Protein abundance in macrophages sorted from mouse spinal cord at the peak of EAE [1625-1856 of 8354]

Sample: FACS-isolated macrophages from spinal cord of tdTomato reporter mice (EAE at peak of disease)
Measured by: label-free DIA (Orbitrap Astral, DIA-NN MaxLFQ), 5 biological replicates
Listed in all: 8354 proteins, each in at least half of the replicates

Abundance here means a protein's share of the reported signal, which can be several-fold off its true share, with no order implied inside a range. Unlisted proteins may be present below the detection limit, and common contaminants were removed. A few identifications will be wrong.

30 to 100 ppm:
Mitochondrial potassium channel ATP-binding subunit (Abcb8) [Q9CXJ4]; ATP-binding cassette sub-family D member 1 (Abcd1) [P48410]; BRISC complex subunit Abraxas 2 (Abraxas2) [Q3TCJ1]; Acetyl-CoA acetyltransferase, cytosolic (Acat2) [Q8CAY6]; Lysosomal acid phosphatase (Acp2) [P24638]; Malonate--CoA ligase ACSF3, mitochondrial (Acsf3) [Q3URE1]; Long-chain-fatty-acid--CoA ligase 5 (Acsl5) [Q8JZR0]; Ferroptosis suppressor protein 1 (Aifm2) [Q8BUE4]; Anaphase-promoting complex subunit 2 (Anapc2) [Q8BZQ7]; AP-3 complex subunit mu-2 (Ap3m2) [Q8R2R9]; DCC-interacting protein 13-alpha (Appl1) [Q8K3H0]; Arfaptin-1 (Arfip1) [G5E8V9]; Rho guanine nucleotide exchange factor 6 (Arhgef6) [Q8K4I3]; Rho guanine nucleotide exchange factor 7 (Arhgef7) [Q9ES28]; Actin-related protein 2/3 complex subunit 5-like protein (Arpc5l) [Q9D898]; Endoplasmic reticulum transmembrane helix translocase (Atp13a1) [Q9EPE9]; ATP synthase F(0) complex subunit j, mitochondrial (Atp5mj) [P56379]; Beta-1,4-galactosyltransferase 5 (B4galt5) [Q9JMK0]; Barrier-to-autointegration factor (Banf1) [O54962]; Myc box-dependent-interacting protein 1 (Bin1) [O08539]; Serine hydrolase BPHL (Bphl) [Q8R164]; 3'(2'),5'-bisphosphate nucleotidase 1 (Bpnt1) [Q9Z0S1]; Bromodomain-containing protein 4 (Brd4) [Q9ESU6]; Seipin (Bscl2) [Q9Z2E9]; Transcription factor BTF3 (Btf3) [Q64152]; Tyrosine-protein kinase BTK (Btk) [P35991]; Complement C1q subcomponent subunit A (C1qa) [P98086]; E3 ubiquitin-protein ligase CBL (Cbl) [P22682]; Chromobox protein homolog 5 (Cbx5) [Q61686].
PAT complex subunit CCDC47 (Ccdc47) [Q9D024]; C-C chemokine receptor type 1 (Ccr1) [P51675]; CMRF35-like molecule 8 (Cd300a) [Q6SJQ0]; CD9 antigen (Cd9) [P40240]; Cell division cycle protein 23 homolog (Cdc23) [Q8BGZ4]; Cell division cycle 5-like protein (Cdc5l) [Q6A068]; Choline dehydrogenase, mitochondrial (Chdh) [Q8BJ64]; Chitinase-like protein 3 (Chil3) [O35744]; N-acylneuraminate cytidylyltransferase (Cmas) [Q99KK2]; UMP-CMP kinase 2, mitochondrial (Cmpk2) [Q3U5Q7]; Conserved oligomeric Golgi complex subunit 1 (Cog1) [Q9Z160]; Conserved oligomeric Golgi complex subunit 3 (Cog3) [Q8CI04]; COMM domain-containing protein 2 (Commd2) [Q8BXC6]; COP9 signalosome complex subunit 3 (Cops3) [O88543]; Coronin-2A (Coro2a) [Q8C0P5]; Cleavage and polyadenylation specificity factor subunit 2 (Cpsf2) [O35218]; Cleavage and polyadenylation specificity factor subunit 3 (Cpsf3) [Q9QXK7]; Cleavage and polyadenylation specificity factor subunit 7 (Cpsf7) [Q8BTV2]; Complement component receptor 1-like protein (Cr1l) [Q64735]; Cysteine and glycine-rich protein 1 (Csrp1) [P97315]; Cullin-3 (Cul3) [Q9JLV5]; CYFIP-related Rac1 interactor A (Cyria) [Q8BHZ0]; Uncharacterized protein C6orf47 homolog (D17h6s53e) [Q9Z1R4]; DCN1-like protein 1 (Dcun1d1) [Q9QZ73]; ATP-dependent RNA helicase DDX19A (Ddx19a) [Q61655]; DnaJ homolog subfamily C member 3 (Dnajc3) [Q91YW3]; DNA (cytosine-5)-methyltransferase 1 (Dnmt1) [P13864]; Dedicator of cytokinesis protein 10 (Dock10) [Q8BZN6]; Dipeptidyl peptidase 4 (Dpp4) [P28843].
Developmentally-regulated GTP-binding protein 2 (Drg2) [Q9QXB9]; Enhancer of mRNA-decapping protein 4 (Edc4) [Q3UJB9]; Polycomb protein EED (Eed) [Q921E6]; Very long chain fatty acid elongase 1 (Elovl1) [Q9JLJ5]; ER membrane protein complex subunit 2 (Emc2) [Q9CRD2]; Enolase-phosphatase E1 (Enoph1) [Q8BGB7]; Enhancer of polycomb homolog 1 (Epc1) [Q8C9X6]; Electron transfer flavoprotein-ubiquinone oxidoreductase, mitochondrial (Etfdh) [Q921G7]; Junctional adhesion molecule A (F11r) [O88792]; FAS-associated factor 2 (Faf2) [Q3TDN2]; Constitutive coactivator of PPAR-gamma-like protein 1 (FAM120A) [Q6A0A9]; FK506-binding protein 15 (Fkbp15) [Q6P9Q6]; Peptidyl-prolyl cis-trans isomerase FKBP5 (Fkbp5) [Q64378]; Flotillin-2 (Flot2) [Q60634]; Formin-like protein 2 (Fmnl2) [A2APV2]; Glutamine amidotransferase-like class 1 domain-containing protein 3, mitochondrial (Gatd3) [Q9D172]; Glutamine--fructose-6-phosphate aminotransferase [isomerizing] 1 (Gfpt1) [P47856]; Glutamine synthetase (Glul) [P15105]; Guanine nucleotide-binding protein G(I)/G(S)/G(O) subunit gamma-12 (Gng12) [Q9DAS9]; Golgin subfamily A member 7 (Golga7) [Q91W53]; GPI-anchor transamidase component GPAA1 (Gpaa1) [Q9WTK3]; Protein GPR107 (Gpr107) [Q8BUV8]; G-protein coupled receptor 35 (Gpr35) [Q9ES90]; COP9 signalosome complex subunit 1 (Gps1) [Q99LD4]; GTP-binding protein 1 (Gtpbp1) [O08582]; Holocytochrome c-type synthase (Hccs) [P53702]; Histone deacetylase 2 (Hdac2) [P70288]; Hepatoma-derived growth factor (Hdgf) [P51859]; Heme-binding protein 1 (Hebp1) [Q9R257].
3-hydroxyisobutyryl-CoA hydrolase, mitochondrial (Hibch) [Q8QZS1]; Heterogeneous nuclear ribonucleoprotein H2 (Hnrnph2) [P70333]; Heat shock protein 105 kDa (Hsph1) [Q61699]; Isoamyl acetate-hydrolyzing esterase 1 homolog (Iah1) [Q9DB29]; Interferon-induced helicase C domain-containing protein 1 (Ifih1) [Q8R5F7]; Interleukin-1 beta (Il1b) [P10749]; Inhibitor of growth protein 3 (Ing3) [Q8VEK6]; Phosphatidylinositol 3,4,5-trisphosphate 5-phosphatase 2 (Inppl1) [Q6P549]; Integrator complex subunit 4 (Ints4) [Q8CIM8]; Importin-7 (Ipo7) [Q9EPL8]; Immunity-related GTPase family M protein 2 (Irgm2) [A0A140LIF8]; Protein jagunal homolog 1 (Jagn1) [Q5XKN4]; Far upstream element-binding protein 2 (Khsrp) [Q3U0V1]; Ragulator complex protein LAMTOR4 (Lamtor4) [Q8CF66]; Lymphocyte cytosolic protein 2 (Lcp2) [Q60787]; Galectin-9 (Lgals9) [O08573]; Lysosomal acid lipase/cholesteryl ester hydrolase (Lipa) [Q9Z0M5]; Alpha-2-macroglobulin receptor-associated protein (Lrpap1) [P55302]; Microtubule-associated protein RP/EB family member 2 (Mapre2) [Q8R001]; Methyl-CpG-binding domain protein 2 (Mbd2) [Q9Z2E1]; DNA replication licensing factor MCM2 (Mcm2) [P97310]; DNA replication licensing factor MCM3 (Mcm3) [P25206]; DNA replication licensing factor MCM5 (Mcm5) [P49718]; Mitofusin-2 (Mfn2) [Q80U63]; Methylthioribose-1-phosphate isomerase (Mri1) [Q9CQT1]; Metal-response element-binding transcription factor 2 (Mtf2) [Q02395]; Serine/threonine-protein kinase mTOR (Mtor) [Q9JLN9]; Unconventional myosin-XVIIIa (Myo18a) [Q9JMH9]; N-alpha-acetyltransferase 25, NatB auxiliary subunit (Naa25) [Q8BWZ3].
N-alpha-acetyltransferase 50 (Naa50) [Q6PGB6]; NAD kinase (Nadk) [P58058]; BOS complex subunit NCLN (Ncln) [Q8VCM8]; NADH dehydrogenase [ubiquinone] 1 alpha subcomplex subunit 10, mitochondrial (Ndufa10) [Q99LC3]; NADH dehydrogenase [ubiquinone] 1 alpha subcomplex subunit 2 (Ndufa2) [Q9CQ75]; NADH dehydrogenase [ubiquinone] 1 alpha subcomplex subunit 8 (Ndufa8) [Q9DCJ5]; NADH dehydrogenase [ubiquinone] 1 beta subcomplex subunit 10 (Ndufb10) [Q9DCS9]; NADH dehydrogenase [ubiquinone] 1 beta subcomplex subunit 5, mitochondrial (Ndufb5) [Q9CQH3]; Omega-amidase NIT2 (Nit2) [Q9JHW2]; Nucleolar and coiled-body phosphoprotein 1 (Nolc1) [E9Q5C9]; NPC intracellular cholesterol transporter 1 (Npc1) [O35604]; Nuclear receptor-binding protein (Nrbp1) [Q99J45]; RNA cytosine C(5)-methyltransferase NSUN2 (Nsun2) [Q1HFZ0]; ADP-sugar pyrophosphatase (Nudt5) [Q9JKX6]; UDP-N-acetylglucosamine--peptide N-acetylglucosaminyltransferase 110 kDa subunit (Ogt) [Q8CGY8]; Dynamin-like GTPase OPA1, mitochondrial (Opa1) [P58281]; Oxysterol-binding protein-related protein 8 (Osbpl8) [B9EJ86]; Prolyl 4-hydroxylase subunit alpha-1 (P4ha1) [Q60715]; Phosphofurin acidic cluster sorting protein 1 (Pacs1) [Q8K212]; Bifunctional 3'-phosphoadenosine 5'-phosphosulfate synthase 2 (Papss2) [O88428]; Sister chromatid cohesion protein PDS5 homolog B (Pds5b) [Q4VA53]; Phosphoribosylformylglycinamidine synthase (Pfas) [Q5SUR0]; 6-phosphogluconolactonase (Pgls) [Q9CQ60]; Phosphoacetylglucosamine mutase (Pgm3) [Q9CYR6]; Serine/threonine-protein kinase N1 (Pkn1) [P70268]; Multifunctional procollagen lysine hydroxylase and glycosyltransferase LH3 (Plod3) [Q9R0E1]; Plexin-B2 (Plxnb2) [B2RXS4]; Phosphomannomutase 2 (Pmm2) [Q9Z2M7]; Mitochondrial-processing peptidase subunit beta (Pmpcb) [Q9CXT8].
DNA-directed RNA polymerase II subunit RPB2 (Polr2b) [Q8CFI7]; DNA-directed RNA polymerase II subunit RPB7 (Polr2g) [P62488]; DNA-directed RNA polymerases I, II, and III subunit RPABC3 (Polr2h) [Q923G2]; Peptidyl-prolyl cis-trans isomerase D (Ppid) [Q9CR16]; RING-type E3 ubiquitin-protein ligase PPIL2 (Ppil2) [Q9D787]; Peptidyl-prolyl cis-trans isomerase-like 4 (Ppil4) [Q9CXG3]; Protein phosphatase 1A (Ppm1a) [P49443]; Serine/threonine-protein phosphatase 2B catalytic subunit beta isoform (Ppp3cb) [P48453]; Serine/threonine-protein phosphatase 6 catalytic subunit (Ppp6c) [Q9CQR6]; 5'-AMP-activated protein kinase catalytic subunit alpha-1 (Prkaa1) [Q5EG47]; U4/U6 small nuclear ribonucleoprotein Prp31 (Prpf31) [Q8CCF0]; U4/U6 small nuclear ribonucleoprotein Prp4 (Prpf4) [Q9DAW6]; Phosphoribosyl pyrophosphate synthase-associated protein 1 (Prpsap1) [Q9D0M1]; Protein PRRC1 (Prrc1) [Q3UPH1]; Queuosine 5'-phosphate N-glycosylase/hydrolase (QNG1) [G3X8U3]; Ras-related protein Rab-31 (Rab31) [Q921E2]; Double-strand-break repair protein rad21 homolog (Rad21) [Q61550]; Ran-binding protein 3 (Ranbp3) [Q9CT10]; Ras-related protein Rap-2c (Rap2c) [Q8BU31]; Ribonucleoprotein PTB-binding 1 (Raver1) [Q9CW46]; Splicing factor 45 (Rbm17) [Q8JZX4]; Ribosomal oxygenase 1 (Riox1) [Q9JJF3]; Receptor-interacting serine/threonine-protein kinase 1 (Ripk1) [Q60855]; Regulation of nuclear pre-mRNA domain-containing protein 1B (Rprd1b) [Q9CSU0]; Sorting and assembly machinery component 50 homolog (Samm50) [Q8BGH2]; Histone deacetylase complex subunit SAP18 (Sap18) [O55128]; Small COPII coat GTPase SAR1A (Sar1a) [P36536]; Protein strawberry notch homolog 1 (Sbno1) [Q689Z5]; Secretory carrier-associated membrane protein 1 (Scamp1) [Q8K021].
Sec1 family domain-containing protein 1 (Scfd1) [Q8BRF7]; Succinate dehydrogenase cytochrome b560 subunit, mitochondrial (Sdhc) [Q9CZB0]; Selenoprotein H (Selenoh) [Q3UQA7]; Sentrin-specific protease 7 (Senp7) [Q8BUH8]; SEC14 domain and spectrin repeat-containing protein 1 (Sestd1) [Q80UK0]; SH3 domain-binding protein 1 (Sh3bp1) [P55194]; Superkiller complex protein 8 (Skic8) [Q9ERF3]; Mitochondrial carnitine/acylcarnitine carrier protein (Slc25a20) [Q9Z2Z6]; Mitochondrial adenyl nucleotide antiporter SLC25A24 (Slc25a24) [Q8BMD8]; Mitochondrial nicotinamide adenine dinucleotide transporter SLC25A51 (Slc25a51) [Q5HZI9]; Sodium/hydrogen exchanger 1 (Slc9a1) [Q61165]; SWI/SNF-related matrix-associated actin-dependent regulator of chromatin subfamily D member 2 (Smarcd2) [Q99JR8]; Structural maintenance of chromosomes protein 2 (Smc2) [Q8CG48]; Structural maintenance of chromosomes flexible hinge domain-containing protein 1 (Smchd1) [Q6P5D8]; U2 small nuclear ribonucleoprotein A' (Snrpa1) [P57784]; Sorting nexin-20 (Snx20) [Q9D2Y5]; Superoxide dismutase [Cu-Zn] (Sod1) [P08228]; Protein SON (Son) [Q9QX47]; Sepiapterin reductase (Spr) [Q64105]; Proto-oncogene tyrosine-protein kinase Src (Src) [P05480]; Sorcin (Sri) [Q6P069]; Serine/arginine repetitive matrix protein 2 (Srrm2) [Q8BTI8]; Single-stranded DNA-binding protein, mitochondrial (Ssbp1) [Q9CYR0]; Cohesin subunit SA-1 (Stag1) [Q9D3E6]; Striatin (Strn) [O55106]; Transcription elongation factor SPT5 (Supt5h) [O55201]; Symplekin (Sympk) [Q80X82]; Transcription initiation factor TFIID subunit 5 (Taf5) [Q8C092]; Transcription initiation factor TFIID subunit 6 (Taf6) [Q62311].
F-box-like/WD repeat-containing protein TBL1XR1 (Tbl1xr1) [Q8BHJ5]; Transcription elongation regulator 1 (Tcerg1) [Q8CGF7]; Testin (Tes) [P47226]; Mitochondrial import inner membrane translocase subunit TIM50 (Timm50) [Q9D880]; Transmembrane protein 106A (Tmem106a) [Q8VC04]; Mitochondrial import receptor subunit TOM34 (Tomm34) [Q9CYG7]; Tumor protein D54 (Tpd52l2) [Q9CYZ2]; Tropomyosin alpha-1 chain (Tpm1) [P58771]; Trafficking protein particle complex subunit 12 (Trappc12) [Q8K2L8]; Trafficking protein particle complex subunit 4 (Trappc4) [Q9ES56]; E3 ubiquitin/ISG15 ligase TRIM25 (Trim25) [Q61510]; E3 ubiquitin-protein ligase TRIM65 (Trim65) [Q8BFW4]; Testis-specific Y-encoded-like protein 1 (Tspyl1) [O88852]; Tetratricopeptide repeat protein 39B (Ttc39b) [Q8BYY4]; Ubiquitin-like modifier-activating enzyme 7 (Uba7) [Q9DBK7]; Ubiquitin-conjugating enzyme E2 Z (Ube2z) [Q3UE37]; E3 ubiquitin-protein ligase UBR5 (Ubr5) [Q80TP3]; Ubiquitin carboxyl-terminal hydrolase isozyme L5 (Uchl5) [Q9WUP7]; Ubiquitin carboxyl-terminal hydrolase 39 (Usp39) [Q3TIX9]; UV radiation resistance-associated protein (Uvrag) [Q8K245]; Vacuolar protein sorting-associated protein 18 homolog (Vps18) [Q8R307]; Vacuolar protein-sorting-associated protein 36 (Vps36) [Q91XD6]; Vacuolar protein sorting-associated protein 4B (Vps4b) [P46467]; Vesicle transport through interaction with t-SNAREs homolog 1B (Vti1b) [O88384]; WD repeat- and FYVE domain-containing protein 4 (Wdfy4) [E9Q2M9]; WD repeat-containing protein 37 (Wdr37) [Q8CBE3]; WD repeat-containing protein 81 (Wdr81) [Q5ND34]; DNA repair protein XRCC1 (Xrcc1) [Q60596]; Zyxin (Zyx) [Q62523].